## isca1 Iron-sulfur cluster assembly 1 homolog, mitochondrial, Danio rerio

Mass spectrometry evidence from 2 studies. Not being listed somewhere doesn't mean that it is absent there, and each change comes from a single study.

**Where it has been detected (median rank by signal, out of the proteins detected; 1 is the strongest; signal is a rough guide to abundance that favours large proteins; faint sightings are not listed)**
* ventricle — rank 2500 of 5000 (1 study)
* atrium — rank 2700 of 5300 (1 study)
* sperm — rank 2600 of 4700 (1 study)